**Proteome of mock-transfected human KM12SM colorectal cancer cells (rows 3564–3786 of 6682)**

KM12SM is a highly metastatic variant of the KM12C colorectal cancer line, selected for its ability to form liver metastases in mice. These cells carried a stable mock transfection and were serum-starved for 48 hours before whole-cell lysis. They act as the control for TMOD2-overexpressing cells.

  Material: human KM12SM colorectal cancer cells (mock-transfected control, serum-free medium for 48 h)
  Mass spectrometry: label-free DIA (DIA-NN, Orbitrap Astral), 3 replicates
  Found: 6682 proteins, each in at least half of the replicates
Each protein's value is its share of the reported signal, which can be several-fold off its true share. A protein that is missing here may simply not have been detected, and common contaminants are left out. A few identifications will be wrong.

  VPS36 – Vacuolar protein-sorting-associated protein 36 [Q86VN1] | 28 ppm
  PRKD3 – Serine/threonine-protein kinase D3 [O94806] | 28 ppm
  RBM5 – RNA-binding protein 5 [P52756] | 28 ppm
  CARHSP1 – Calcium-regulated heat-stable protein 1 [Q9Y2V2] | 28 ppm
  CCDC127 – Coiled-coil domain-containing protein 127 [Q96BQ5] | 28 ppm
  NEDD1 – Protein NEDD1 [Q8NHV4] | 28 ppm
  MON1B – Vacuolar fusion protein MON1 homolog B [Q7L1V2] | 28 ppm
  RASA3 – Ras GTPase-activating protein 3 [Q14644] | 28 ppm
  RNF114 – E3 ubiquitin-protein ligase RNF114 [Q9Y508] | 28 ppm
  FOCAD – Focadhesin [Q5VW36] | 28 ppm
  SMYD3 – Histone-lysine N-methyltransferase SMYD3 [Q9H7B4] | 28 ppm
  VIPAS39 – Spermatogenesis-defective protein 39 homolog [Q9H9C1] | 28 ppm
  MAP2K6 – Dual specificity mitogen-activated protein kinase kinase 6 [P52564] | 28 ppm
  AKAP9 – A-kinase anchor protein 9 [Q99996] | 28 ppm
  DNAJB12 – DnaJ homolog subfamily B member 12 [Q9NXW2] | 28 ppm
  FAM171A1 – Protein FAM171A1 [Q5VUB5] | 28 ppm
  ABLIM1 – Actin-binding LIM protein 1 [O14639] | 28 ppm
  EAPP – E2F-associated phosphoprotein [Q56P03] | 28 ppm
  BUB1B – Mitotic checkpoint serine/threonine-protein kinase BUB1 beta [O60566] | 28 ppm
  RAD51 – DNA repair protein RAD51 homolog 1 [Q06609] | 28 ppm
  PARVB – Beta-parvin [Q9HBI1] | 28 ppm
  CKAP2 – Cytoskeleton-associated protein 2 [Q8WWK9] | 27 ppm
  SCIN – Scinderin [Q9Y6U3] | 27 ppm
  MTERF3 – Transcription termination factor 3, mitochondrial [Q96E29] | 27 ppm
  GTF2E2 – Transcription initiation factor IIE subunit beta [P29084] | 27 ppm
  RCOR1 – REST corepressor 1 [Q9UKL0] | 27 ppm
  CTCF – Transcriptional repressor CTCF [P49711] | 27 ppm
  GMEB1 – Glucocorticoid modulatory element-binding protein 1 [Q9Y692] | 27 ppm
  MINK1 – Misshapen-like kinase 1 [Q8N4C8] | 27 ppm
  CHUK – Inhibitor of nuclear factor kappa-B kinase subunit alpha [O15111] | 27 ppm
  NBAS – NBAS subunit of NRZ tethering complex [A2RRP1] | 27 ppm
  CDK4 – Cyclin-dependent kinase 4 [P11802] | 27 ppm
  GET4 – Golgi to ER traffic protein 4 homolog [Q7L5D6] | 27 ppm
  SYVN1 – E3 ubiquitin-protein ligase synoviolin [Q86TM6] | 27 ppm
  QNG1 – Queuosine 5'-phosphate N-glycosylase/hydrolase [Q5T6V5] | 27 ppm
  FAM169A – Soluble lamin-associated protein of 75 kDa [Q9Y6X4] | 27 ppm
  DLGAP5 – Disks large-associated protein 5 [Q15398] | 27 ppm
  CCNY – Cyclin-Y [Q8ND76] | 27 ppm
  CWC22 – Pre-mRNA-splicing factor CWC22 homolog [Q9HCG8] | 27 ppm
  EMC10 – ER membrane protein complex subunit 10 [Q5UCC4] | 27 ppm
  ALG2 – Alpha-1,3/1,6-mannosyltransferase ALG2 [Q9H553] | 27 ppm
  ORC3 – Origin recognition complex subunit 3 [Q9UBD5] | 27 ppm
  SRPK2 – SRSF protein kinase 2 [P78362] | 27 ppm
  TMED8 – Protein TMED8 [Q6PL24] | 27 ppm
  NUMBL – Numb-like protein [Q9Y6R0] | 27 ppm
  SPG21 – Maspardin [Q9NZD8] | 27 ppm
  PHF3 – PHD finger protein 3 [Q92576] | 27 ppm
  KIF23 – Kinesin-like protein KIF23 [Q02241] | 27 ppm
  TRRAP – Transformation/transcription domain-associated protein [Q9Y4A5] | 27 ppm
  ZNF579 – Zinc finger protein 579 [Q8NAF0] | 27 ppm
  UGGT2 – UDP-glucose:glycoprotein glucosyltransferase 2 [Q9NYU1] | 27 ppm
  SMAD5 – Mothers against decapentaplegic homolog 5 [Q99717] | 27 ppm
  LSM12 – Protein LSM12 [Q3MHD2] | 27 ppm
  KCNAB2 – Voltage-gated potassium channel subunit beta-2 [Q13303] | 27 ppm
  SCYL1 – N-terminal kinase-like protein [Q96KG9] | 27 ppm
  RPRD2 – Regulation of nuclear pre-mRNA domain-containing protein 2 [Q5VT52] | 27 ppm
  FKBP8 – Peptidyl-prolyl cis-trans isomerase FKBP8 [Q14318] | 27 ppm
  DCAF1 – DDB1- and CUL4-associated factor 1 [Q9Y4B6] | 27 ppm
  NOM1 – Nucleolar MIF4G domain-containing protein 1 [Q5C9Z4] | 27 ppm
  HERC2 – E3 ubiquitin-protein ligase HERC2 [O95714] | 27 ppm
  COL17A1 – Collagen alpha-1(XVII) chain [Q9UMD9] | 27 ppm
  SEC62 – Translocation protein SEC62 [Q99442] | 27 ppm
  SLC4A1AP – Kanadaptin [Q9BWU0] | 27 ppm
  CTTNBP2NL – CTTNBP2 N-terminal-like protein [Q9P2B4] | 27 ppm
  SUMF1 – Formylglycine-generating enzyme [Q8NBK3] | 27 ppm
  TTI1 – TELO2-interacting protein 1 homolog [O43156] | 27 ppm
  DPH6 – Diphthine--ammonia ligase [Q7L8W6] | 27 ppm
  DDX10 – Probable ATP-dependent RNA helicase DDX10 [Q13206] | 27 ppm
  PLCD3 – 1-phosphatidylinositol 4,5-bisphosphate phosphodiesterase delta-3 [Q8N3E9] | 27 ppm
  PPP2R5C – Serine/threonine-protein phosphatase 2A 56 kDa regulatory subunit gamma isoform [Q13362] | 27 ppm
  NEU1 – Sialidase-1 [Q99519] | 27 ppm
  FANCD2 – Fanconi anemia group D2 protein [Q9BXW9] | 27 ppm
  NDUFV2 – NADH dehydrogenase [ubiquinone] flavoprotein 2, mitochondrial [P19404] | 27 ppm
  UBE2Q1 – Ubiquitin-conjugating enzyme E2 Q1 [Q7Z7E8] | 27 ppm
  TLN2 – Talin-2 [Q9Y4G6] | 27 ppm
  RAB24 – Ras-related protein Rab-24 [Q969Q5] | 27 ppm
  NKAPL/NKAP – NKAP-like protein [Q5M9Q1] | 27 ppm
  MMAB – Corrinoid adenosyltransferase MMAB [Q96EY8] | 27 ppm
  SLC35C1 – GDP-fucose transporter 1 [Q96A29] | 27 ppm
  CLP1 – Polyribonucleotide 5'-hydroxyl-kinase Clp1 [Q92989] | 27 ppm
  DMAP1 – DNA methyltransferase 1-associated protein 1 [Q9NPF5] | 27 ppm
  SLC25A25 – Mitochondrial adenyl nucleotide antiporter SLC25A25 [Q6KCM7] | 27 ppm
  CRNKL1 – Crooked neck-like protein 1 [Q9BZJ0] | 27 ppm
  STRN4 – Striatin-4 [Q9NRL3] | 27 ppm
  GALK2 – N-acetylgalactosamine kinase [Q01415] | 27 ppm
  ANKMY2 – Ankyrin repeat and MYND domain-containing protein 2 [Q8IV38] | 27 ppm
  MTA1 – Metastasis-associated protein MTA1 [Q13330] | 27 ppm
  TP53 – Cellular tumor antigen p53 [P04637] | 27 ppm
  BCL2L1 – Bcl-2-like protein 1 [Q07817] | 27 ppm
  SAMD1 – Sterile alpha motif domain-containing protein 1 [Q6SPF0] | 27 ppm
  PPFIBP1 – Liprin-beta-1 [Q86W92] | 27 ppm
  AGPAT1 – 1-acyl-sn-glycerol-3-phosphate acyltransferase alpha [Q99943] | 27 ppm
  GBP1 – Guanylate-binding protein 1 [P32455] | 27 ppm
  P3H1 – Prolyl 3-hydroxylase 1 [Q32P28] | 27 ppm
  SLC30A5 – Proton-coupled zinc antiporter SLC30A5 [Q8TAD4] | 27 ppm
  RAB3GAP2 – Rab3 GTPase-activating protein non-catalytic subunit [Q9H2M9] | 27 ppm
  DCAF8 – DDB1- and CUL4-associated factor 8 [Q5TAQ9] | 27 ppm
  WDFY1 – WD repeat and FYVE domain-containing protein 1 [Q8IWB7] | 27 ppm
  KRI1 – Protein KRI1 homolog [Q8N9T8] | 27 ppm
  DNTTIP2 – Deoxynucleotidyltransferase terminal-interacting protein 2 [Q5QJE6] | 27 ppm
  IRF2BP2 – Interferon regulatory factor 2-binding protein 2 [Q7Z5L9] | 27 ppm
  GLE1 – mRNA export factor GLE1 [Q53GS7] | 27 ppm
  AFG1L – AFG1-like ATPase [Q8WV93] | 27 ppm
  EIF2B2 – Translation initiation factor eIF2B subunit beta [P49770] | 26 ppm
  ESF1 – ESF1 homolog [Q9H501] | 26 ppm
  VPS50 – Syndetin [Q96JG6] | 26 ppm
  CTSZ – Cathepsin Z [Q9UBR2] | 26 ppm
  AP4E1 – AP-4 complex subunit epsilon-1 [Q9UPM8] | 26 ppm
  HTRA2 – Serine protease HTRA2, mitochondrial [O43464] | 26 ppm
  MKRN2 – E3 ubiquitin-protein ligase makorin-2 [Q9H000] | 26 ppm
  TGOLN2 – Trans-Golgi network integral membrane protein 2 [O43493] | 26 ppm
  SURF1 – Surfeit locus protein 1 [Q15526] | 26 ppm
  UQCRH – Cytochrome b-c1 complex subunit 6, mitochondrial [P07919] | 26 ppm
  RAB27A – Ras-related protein Rab-27A [P51159] | 26 ppm
  UXT – Protein UXT [Q9UBK9] | 26 ppm
  HMGN5 – High mobility group nucleosome-binding domain-containing protein 5 [P82970] | 26 ppm
  PARG – Poly(ADP-ribose) glycohydrolase [Q86W56] | 26 ppm
  NOP9 – Nucleolar protein 9 [Q86U38] | 26 ppm
  OAS1 – 2'-5'-oligoadenylate synthase 1 [P00973] | 26 ppm
  LETMD1 – LETM1 domain-containing protein 1 [Q6P1Q0] | 26 ppm
  PGPEP1 – Pyroglutamyl-peptidase 1 [Q9NXJ5] | 26 ppm
  AASS – Alpha-aminoadipic semialdehyde synthase, mitochondrial [Q9UDR5] | 26 ppm
  ARID2 – AT-rich interactive domain-containing protein 2 [Q68CP9] | 26 ppm
  ARHGEF12 – Rho guanine nucleotide exchange factor 12 [Q9NZN5] | 26 ppm
  ITGB7 – Integrin beta-7 [P26010] | 26 ppm
  MED24 – Mediator of RNA polymerase II transcription subunit 24 [O75448] | 26 ppm
  ARID1B – AT-rich interactive domain-containing protein 1B [Q8NFD5] | 26 ppm
  ARMH3 – Armadillo-like helical domain-containing protein 3 [Q5T2E6] | 26 ppm
  MOSPD2 – Motile sperm domain-containing protein 2 [Q8NHP6] | 26 ppm
  WDR5 – WD repeat-containing protein 5 [P61964] | 26 ppm
  MICAL3 – [F-actin]-monooxygenase MICAL3 [Q7RTP6] | 26 ppm
  BOLA3 – BolA-like protein 3 [Q53S33] | 26 ppm
  YLPM1 – YLP motif-containing protein 1 [P49750] | 26 ppm
  MAN1B1 – Endoplasmic reticulum mannosyl-oligosaccharide 1,2-alpha-mannosidase [Q9UKM7] | 26 ppm
  TASOR – Protein TASOR [Q9UK61] | 26 ppm
  AAMP – Angio-associated migratory cell protein [Q13685] | 26 ppm
  PLCD1 – 1-phosphatidylinositol 4,5-bisphosphate phosphodiesterase delta-1 [P51178] | 26 ppm
  PPP1R1B – Protein phosphatase 1 regulatory subunit 1B [Q9UD71] | 26 ppm
  FAH – Fumarylacetoacetase [P16930] | 26 ppm
  NTRK1 – High affinity nerve growth factor receptor [P04629] | 26 ppm
  RFK – Riboflavin kinase [Q969G6] | 26 ppm
  WAC – WW domain-containing adapter protein with coiled-coil [Q9BTA9] | 26 ppm
  INTS9 – Integrator complex subunit 9 [Q9NV88] | 26 ppm
  CASP8 – Caspase-8 [Q14790] | 26 ppm
  TRABD – TraB domain-containing protein [Q9H4I3] | 26 ppm
  NAT1 – Arylamine N-acetyltransferase 1 [P18440] | 26 ppm
  SYNJ2 – Synaptojanin-2 [O15056] | 26 ppm
  EXOC6B – Exocyst complex component 6B [Q9Y2D4] | 26 ppm
  SLBP – Histone RNA hairpin-binding protein [Q14493] | 26 ppm
  SEC24B – Protein transport protein Sec24B [O95487] | 26 ppm
  CENPF – Centromere protein F [P49454] | 26 ppm
  TMEM87B – Transmembrane protein 87B [Q96K49] | 26 ppm
  IER3IP1 – Immediate early response 3-interacting protein 1 [Q9Y5U9] | 26 ppm
  ZC3H18 – Zinc finger CCCH domain-containing protein 18 [Q86VM9] | 26 ppm
  METTL3 – N(6)-adenosine-methyltransferase catalytic subunit METTL3 [Q86U44] | 26 ppm
  MYSM1 – Deubiquitinase MYSM1 [Q5VVJ2] | 26 ppm
  PRNP – Major prion protein [P04156] | 26 ppm
  TAF12 – Transcription initiation factor TFIID subunit 12 [Q16514] | 26 ppm
  RNF213 – E3 ubiquitin-protein ligase RNF213 [Q63HN8] | 26 ppm
  DHRS3 – Short-chain dehydrogenase/reductase 3 [O75911] | 26 ppm
  GTPBP10 – GTP-binding protein 10 [A4D1E9] | 26 ppm
  MACC1 – Metastasis-associated in colon cancer protein 1 [Q6ZN28] | 26 ppm
  EVPL – Envoplakin [Q92817] | 26 ppm
  DPH5 – Diphthine methyl ester synthase [Q9H2P9] | 26 ppm
  SLC25A40 – Mitochondrial glutathione transporter SLC25A40 [Q8TBP6] | 26 ppm
  GAN – Gigaxonin [Q9H2C0] | 26 ppm
  NR2F2 – COUP transcription factor 2 [P24468] | 26 ppm
  SF3B5 – Splicing factor 3B subunit 5 [Q9BWJ5] | 26 ppm
  UROD – Uroporphyrinogen decarboxylase [P06132] | 26 ppm
  TTYH3 – Protein tweety homolog 3 [Q9C0H2] | 26 ppm
  UBR2 – E3 ubiquitin-protein ligase UBR2 [Q8IWV8] | 26 ppm
  BAG3 – BAG family molecular chaperone regulator 3 [O95817] | 26 ppm
  SAAL1 – Protein SAAL1 [Q96ER3] | 26 ppm
  KIF3A – Kinesin-like protein KIF3A [Q9Y496] | 26 ppm
  MINPP1 – Multiple inositol polyphosphate phosphatase 1 [Q9UNW1] | 26 ppm
  DNAJC13 – DnaJ homolog subfamily C member 13 [O75165] | 26 ppm
  METTL17 – Ribosome assembly protein METTL17, mitochondrial [Q9H7H0] | 26 ppm
  CIR1 – Corepressor interacting with RBPJ 1 [Q86X95] | 26 ppm
  FBLN1 – Fibulin-1 [P23142] | 26 ppm
  TRIP4 – Activating signal cointegrator 1 [Q15650] | 26 ppm
  CCDC93 – Coiled-coil domain-containing protein 93 [Q567U6] | 25 ppm
  PSMB10 – Proteasome subunit beta type-10 [P40306] | 25 ppm
  ENPP4 – Bis(5'-adenosyl)-triphosphatase ENPP4 [Q9Y6X5] | 25 ppm
  XYLB – Xylulose kinase [O75191] | 25 ppm
  ALG3 – Dol-P-Man:Man(5)GlcNAc(2)-PP-Dol alpha-1,3-mannosyltransferase [Q92685] | 25 ppm
  TIMM9 – Mitochondrial import inner membrane translocase subunit Tim9 [Q9Y5J7] | 25 ppm
  MTA3 – Metastasis-associated protein MTA3 [Q9BTC8] | 25 ppm
  SPRYD7 – SPRY domain-containing protein 7 [Q5W111] | 25 ppm
  LLGL1 – Lethal(2) giant larvae protein homolog 1 [Q15334] | 25 ppm
  LY75 – Lymphocyte antigen 75 [O60449] | 25 ppm
  TRIOBP – TRIO and F-actin-binding protein [Q9H2D6] | 25 ppm
  FIP1L1 – Pre-mRNA 3'-end-processing factor FIP1 [Q6UN15] | 25 ppm
  COPS7B – COP9 signalosome complex subunit 7b [Q9H9Q2] | 25 ppm
  ALDH16A1 – Aldehyde dehydrogenase family 16 member A1 [Q8IZ83] | 25 ppm
  CAMSAP1 – Calmodulin-regulated spectrin-associated protein 1 [Q5T5Y3] | 25 ppm
  MOB2 – MOB kinase activator 2 [Q70IA6] | 25 ppm
  USP11 – Ubiquitin carboxyl-terminal hydrolase 11 [P51784] | 25 ppm
  PLAAT3 – Phospholipase A and acyltransferase 3 [P53816] | 25 ppm
  SLC25A33 – Solute carrier family 25 member 33 [Q9BSK2] | 25 ppm
  DCAF13 – DDB1- and CUL4-associated factor 13 [Q9NV06] | 25 ppm
  SFXN2 – Sideroflexin-2 [Q96NB2] | 25 ppm
  PPP2R1B – Serine/threonine-protein phosphatase 2A 65 kDa regulatory subunit A beta isoform [P30154] | 25 ppm
  FAS – Tumor necrosis factor receptor superfamily member 6 [P25445] | 25 ppm
  CTPS2 – CTP synthase 2 [Q9NRF8] | 25 ppm
  REPIN1 – DNA-binding protein REPIN1 [Q9BWE0] | 25 ppm
  STIL – SCL-interrupting locus protein [Q15468] | 25 ppm
  NIPSNAP2 – Protein NipSnap homolog 2 [O75323] | 25 ppm
  TACC3 – Transforming acidic coiled-coil-containing protein 3 [Q9Y6A5] | 25 ppm
  STX12 – Syntaxin-12 [Q86Y82] | 25 ppm
  TMEM181 – Transmembrane protein 181 [Q9P2C4] | 25 ppm
  GCC2 – GRIP and coiled-coil domain-containing protein 2 [Q8IWJ2] | 25 ppm
  PTPMT1 – Phosphatidylglycerophosphatase and protein-tyrosine phosphatase 1 [Q8WUK0] | 25 ppm
  FRMD8 – FERM domain-containing protein 8 [Q9BZ67] | 25 ppm
  USP36 – Ubiquitin carboxyl-terminal hydrolase 36 [Q9P275] | 25 ppm
  YIPF6 – Protein YIPF6 [Q96EC8] | 25 ppm
  GMEB2 – Glucocorticoid modulatory element-binding protein 2 [Q9UKD1] | 25 ppm
  DDA1 – DET1- and DDB1-associated protein 1 [Q9BW61] | 25 ppm
  USP3 – Ubiquitin carboxyl-terminal hydrolase 3 [Q9Y6I4] | 25 ppm
  RRAGC – Ras-related GTP-binding protein C [Q9HB90] | 25 ppm
  NFKB1 – Nuclear factor NF-kappa-B p105 subunit [P19838] | 25 ppm
  SYAP1 – Synapse-associated protein 1 [Q96A49] | 25 ppm
  NME6 – Nucleoside diphosphate kinase 6 [O75414] | 25 ppm
  TMEM63B – Mechanosensitive cation channel TMEM63B [Q5T3F8] | 25 ppm